Protein composition of cerebrospinal fluid from aged APPPS1 amyloid model mice [1-214 of 2785]

Cerebrospinal fluid was collected from the cisterna magna of 21.5-month-old APPPS1 mice fed a control diet. APPPS1 mice carry neuronal transgenes for a mutant human amyloid precursor protein and a mutant presenilin-1. They develop heavy amyloid-beta plaques, glial activation and, with age, signs of neurodegeneration.

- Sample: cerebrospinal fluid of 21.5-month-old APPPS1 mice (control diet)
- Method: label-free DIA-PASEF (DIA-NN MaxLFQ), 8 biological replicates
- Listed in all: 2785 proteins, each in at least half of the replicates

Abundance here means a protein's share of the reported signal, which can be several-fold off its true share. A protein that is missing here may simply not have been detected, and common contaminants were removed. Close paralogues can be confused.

1. Alb – Albumin	4%
2. Tf – Serotransferrin	3.3%
3. Apoe – Apolipoprotein E	2.7%
4. Clu – Clusterin	2.1%
5. Cst3 – Cystatin-C	1.9%
6. Ttr – Transthyretin	1.8%
7. Hpx – Hemopexin	1.4%
8. Lyz2 – Lysozyme C-2	1.3%
9. Enpp2 – Autotaxin	1.3%
10. Ltf – Lactotransferrin	1.2%
11. Apod – Apolipoprotein D	1.2%
12. Ighg2b – Immunoglobulin heavy constant gamma 2B	1.1%
13. B2m – Beta-2-microglobulin	1%
14. Gc – Vitamin D-binding protein	0.96%
15. Ctsb – Cathepsin B	0.91%
16. Cp – Ceruloplasmin	0.88%
17. Serpina1e – Alpha-1-antitrypsin 1-5	0.86%
18. Serpina1a/Serpina1c – Alpha-1-antitrypsin 1-1	0.85%
19. Agt – Angiotensinogen	0.83%
20. Hexb – Beta-hexosaminidase subunit beta	0.79%
21. C4b – Complement C4-B	0.75%
22. Apoa1 – Apolipoprotein A-I	0.74%
23. Gsn – Gelsolin	0.73%
24. C3 – Complement C3	0.7%
25. A2m – Alpha-2-macroglobulin-P	0.69%
26. App – Amyloid-beta precursor protein	0.69%
27. Serpina3k – Serine protease inhibitor A3K	0.68%
28. Sparcl1 – SPARC-like protein 1	0.67%
29. Ptgds – Prostaglandin-H2 D-isomerase	0.64%
30. Chga – Chromogranin-A	0.64%
31. Chgb – Secretogranin-1	0.62%
32. Ighm – Immunoglobulin heavy constant mu	0.6%
33. Pkm – Pyruvate kinase PKM	0.6%
34. Ahsg – Alpha-2-HS-glycoprotein	0.59%
35. Serpina3n – Serine protease inhibitor A3N	0.58%
36. Ckb – Creatine kinase B-type	0.54%
37. Vtn – Vitronectin	0.53%
38. Hp – Haptoglobin	0.53%
39. Pcsk1n – ProSAAS	0.49%
40. Ppia – Peptidyl-prolyl cis-trans isomerase A	0.48%
41. Aplp1 – Amyloid beta precursor like protein 1	0.47%
42. Serpina1d – Alpha-1-antitrypsin 1-4	0.45%
43. Hrg – Histidine-rich glycoprotein	0.44%
44. Kng1 – Kininogen-1	0.44%
45. Igkc – Immunoglobulin kappa constant	0.44%
46. Ighg2c – Immunoglobulin heavy constant gamma 2C	0.42%
47. Actb/Actg1 – Actin, cytoplasmic 1	0.42%
48. Psap – Prosaposin	0.42%
49. Cfh – Complement factor H	0.42%
50. Serpinc1 – Antithrombin-III	0.4%
51. Mdh1 – Malate dehydrogenase, cytoplasmic	0.39%
52. Serpina1b – Alpha-1-antitrypsin 1-2	0.38%
53. Sod1 – Superoxide dismutase [Cu-Zn]	0.38%
54. Igf2 – Insulin-like growth factor 2	0.37%
55. Krt8/Krt77/Krt79/… – Keratin, type II cytoskeletal 8	0.36%
56. Aldh1a1 – Aldehyde dehydrogenase 1A1	0.35%
57. Mug1 – Murinoglobulin-1	0.34%
58. Ctsd – Cathepsin D	0.34%
59. Plg – Plasminogen	0.33%
60. Fga – Fibrinogen alpha chain	0.33%
61. Scg5 – Neuroendocrine protein 7B2	0.32%
62. Efemp1 – EGF-containing fibulin-like extracellular matrix protein 1	0.32%
63. Fn1 – Fibronectin	0.31%
64. Ctsz – Cathepsin Z	0.31%
65. Scg3 – Secretogranin-3	0.31%
66. Dkk3 – Dickkopf-related protein 3	0.3%
67. Pzp – Pregnancy zone protein	0.3%
68. Ctss – Cathepsin S	0.29%
69. Apoh – Beta-2-glycoprotein 1	0.28%
70. Hbb-y – Hemoglobin subunit epsilon-Y2	0.28%
71. Gapdh – Glyceraldehyde-3-phosphate dehydrogenase	0.27%
72. Ces1c – Carboxylesterase 1C	0.27%
73. Hba – Hemoglobin subunit alpha	0.27%
74. Pltp – Phospholipid transfer protein	0.26%
75. Gstm1 – Glutathione S-transferase Mu 1	0.26%
76. Actbl2 – Beta-actin-like protein 2	0.26%
77. Eef1a1/Eef1a2 – Elongation factor 1-alpha 1	0.25%
78. Jchain – Immunoglobulin J chain	0.23%
79. Cntn1 – Contactin-1	0.23%
80. Ncam1 – Neural cell adhesion molecule 1	0.23%
81. Fetub – Fetuin-B	0.23%
82. Scg2 – Secretogranin-2	0.23%
83. Cfd – Complement factor D	0.23%
84. Nbl1 – Neuroblastoma suppressor of tumorigenicity 1	0.22%
85. Cdh2 – Cadherin-2	0.22%
86. Fbln1 – Fibulin-1	0.22%
87. Npc2 – NPC intracellular cholesterol transporter 2	0.22%
88. Rbp4 – Retinol-binding protein 4	0.22%
89. Bcan – Brevican core protein	0.21%
90. Lrg1 – Leucine-rich HEV glycoprotein	0.21%
91. Pik3ip1 – Phosphoinositide-3-kinase-interacting protein 1	0.21%
92. Ckm – Creatine kinase M-type	0.21%
93. Epdr1 – Mammalian ependymin-related protein 1	0.2%
94. Apoa4 – Apolipoprotein A-IV	0.2%
95. Azgp1 – Zinc-alpha-2-glycoprotein	0.2%
96. Igfbp2 – Insulin-like growth factor-binding protein 2	0.2%
97. Sorcs3 – VPS10 domain-containing receptor SorCS3	0.2%
98. Aldoa – Fructose-bisphosphate aldolase A	0.2%
99. Vgf – Neurosecretory protein VGF	0.2%
100. Penk – Proenkephalin-A	0.2%
101. Ctsl – Procathepsin L	0.19%
102. Serpinf2 – Alpha-2-antiplasmin	0.19%
103. Tpi1 – Triosephosphate isomerase	0.19%
104. Igkv10-96 – Immunoglobulin kappa variable 10-96	0.19%
105. Lsamp – Limbic system-associated membrane protein	0.19%
106. Got1 – Aspartate aminotransferase, cytoplasmic	0.18%
107. Hspa8 – Heat shock cognate 71 kDa protein	0.18%
108. Pebp1 – Phosphatidylethanolamine-binding protein 1	0.18%
109. Serping1 – Plasma protease C1 inhibitor	0.18%
110. Spon1 – Spondin-1	0.18%
111. Serpina6 – Corticosteroid-binding globulin	0.18%
112. Prnp – Major prion protein	0.18%
113. Isyna1 – Inositol-3-phosphate synthase 1	0.18%
114. Ywhaz – 14-3-3 protein zeta/delta	0.18%
115. Rps27a – Ubiquitin-ribosomal protein eS31 fusion protein	0.17%
116. Ldha – L-lactate dehydrogenase A chain	0.17%
117. Csf1r – Macrophage colony-stimulating factor 1 receptor	0.17%
118. Serpinf1 – Pigment epithelium-derived factor	0.17%
119. Pcolce – Procollagen C-endopeptidase enhancer 1	0.17%
120. Fgb – Fibrinogen beta chain	0.16%
121. Ptprz1 – Receptor-type tyrosine-protein phosphatase zeta	0.16%
122. F2 – Prothrombin	0.16%
123. Mup2 – Major urinary protein 2	0.16%
124. Ly6h – Lymphocyte antigen 6H	0.16%
125. Sparc – SPARC	0.16%
126. Pianp – PILR alpha-associated neural protein	0.16%
127. Pmm2 – Phosphomannomutase 2	0.16%
128. Rbp1 – Retinol-binding protein 1	0.16%
129. Cfb – Complement factor B	0.16%
130. Fgg – Fibrinogen gamma chain	0.16%
131. Pla2g7 – Platelet-activating factor acetylhydrolase	0.16%
132. C1qb – Complement C1q subcomponent subunit B	0.16%
133. Gm2a – Ganglioside GM2 activator	0.15%
134. Omg – Oligodendrocyte-myelin glycoprotein	0.15%
135. Ldhb – L-lactate dehydrogenase B chain	0.15%
136. Igfbp6 – Insulin-like growth factor-binding protein 6	0.15%
137. Selenop – Selenoprotein P	0.15%
138. Tmsb4x – Thymosin beta-4	0.15%
139. Krt19/Krt15/Krt14/… – Keratin, type I cytoskeletal 19	0.15%
140. Thy1 – Thy-1 membrane glycoprotein	0.14%
141. Eno1 – Alpha-enolase	0.14%
142. Ccn3 – CCN family member 3	0.14%
143. Spp1 – Osteopontin	0.14%
144. Ntm – Neurotrimin	0.14%
145. C1qc – Complement C1q subcomponent subunit C	0.14%
146. Nrcam – Neuronal cell adhesion molecule	0.14%
147. Inhca – Inhibitor of carbonic anhydrase	0.14%
148. Tuba4a – Tubulin alpha-4A chain	0.13%
149. Ambp – Protein AMBP	0.13%
150. Cfi – Complement factor I	0.13%
151. Glul – Glutamine synthetase	0.13%
152. Chi3l1 – Chitinase-3-like protein 1	0.13%
153. Tuba1a/Tuba1c – Tubulin alpha-1A chain	0.13%
154. Mb – Myoglobin	0.13%
155. Arhgdia – Rho GDP-dissociation inhibitor 1	0.12%
156. Mup3 – Major urinary protein 3	0.12%
157. Nell2 – Protein kinase C-binding protein NELL2	0.12%
158. Ly86 – Lymphocyte antigen 86	0.12%
159. Pdxk – Pyridoxal kinase	0.12%
160. Igfbp7 – Insulin-like growth factor-binding protein 7	0.12%
161. Cpq – Carboxypeptidase Q	0.12%
162. Selenbp1 – Methanethiol oxidase	0.12%
163. Eno2 – Gamma-enolase	0.12%
164. Pglyrp1 – Peptidoglycan recognition protein 1	0.12%
165. Ighg1 – Ig gamma-1 chain C region, membrane-bound form	0.11%
166. Tubb5 – Tubulin beta-5 chain	0.11%
167. Qsox1 – Sulfhydryl oxidase 1	0.11%
168. Pgk2/Pgk1 – Phosphoglycerate kinase 2	0.11%
169. Cpe – Carboxypeptidase E	0.11%
170. Sez6l2 – Seizure 6-like protein 2	0.11%
171. Gpi – Glucose-6-phosphate isomerase	0.11%
172. Fam3c – Protein FAM3C	0.11%
173. Tubb4b/Tubb5/Tubb2a/… – Tubulin beta-4B chain	0.11%
174. Ogn – Mimecan	0.11%
175. F12 – Coagulation factor XII	0.11%
176. Serpind1 – Heparin cofactor 2	0.11%
177. Akr1b1 – Aldo-keto reductase family 1 member B1	0.11%
178. Fbln5 – Fibulin-5	0.11%
179. Aldh1a2 – Retinal dehydrogenase 2	0.11%
180. Pgk1 – Phosphoglycerate kinase 1	0.11%
181. Man2b1 – Lysosomal alpha-mannosidase	0.11%
182. Lgals1 – Galectin-1	0.11%
183. Vim – Vimentin	0.1%
184. Aplp2 – Amyloid beta precursor like protein 2	0.1%
185. Pvalb – Parvalbumin alpha	0.099%
186. Pam – Peptidyl-glycine alpha-amidating monooxygenase	0.099%
187. Afm – Afamin	0.099%
188. Clstn1 – Calsyntenin-1	0.098%
189. Gpr37 – Prosaposin receptor GPR37	0.098%
190. Opcml – Opioid-binding protein/cell adhesion molecule-like	0.097%
191. Lag3 – Lymphocyte activation gene 3 protein	0.096%
192. Ecm1 – Extracellular matrix protein 1	0.094%
193. Sod3 – Extracellular superoxide dismutase [Cu-Zn]	0.093%
194. Cntn2 – Contactin-2	0.092%
195. Igfbp3 – Insulin-like growth factor-binding protein 3	0.091%
196. Hsp90ab1 – Heat shock protein HSP 90-beta	0.091%
197. Pmch – Pro-MCH	0.089%
198. Actg2 – Actin, gamma-enteric smooth muscle	0.089%
199. Lyz1 – Lysozyme C-1	0.089%
200. Rnase4 – Ribonuclease 4	0.088%
201. Idh1 – Isocitrate dehydrogenase [NADP] cytoplasmic	0.087%
202. Anxa5 – Annexin A5	0.087%
203. H2bc7/H2bc14/H2bc3/… – Histone H2B type 1-F/J/L	0.087%
204. Apoa2 – Apolipoprotein A-II	0.087%
205. Igkv6-17 – Immunoglobulin kappa chain variable 6-17	0.087%
206. Gpr37l1 – G-protein coupled receptor 37-like 1	0.087%
207. Timp2 – Metalloproteinase inhibitor 2	0.086%
208. Ighg3 – Immunoglobulin heavy constant gamma 3	0.086%
209. Il1rap – Interleukin-1 receptor accessory protein	0.085%
210. C1qa – Complement C1q subcomponent subunit A	0.085%
211. Gsta4 – Glutathione S-transferase A4	0.084%
212. Scrg1 – Scrapie-responsive protein 1	0.082%
213. Prdx1 – Peroxiredoxin-1	0.082%
214. Enpp5 – Ectonucleotide pyrophosphatase/phosphodiesterase family member 5	0.08%

Alongside the usual plasma- and choroid-plexus-derived CSF proteins, lysozyme C-2, beta-2-microglobulin, cathepsin B, beta-hexosaminidase, complement C4-B and serpina3n rank high. These proteins are associated with activated microglia and reactive astrocytes around amyloid plaques. Amyloid-beta precursor protein and its relative APLP1 are also abundant.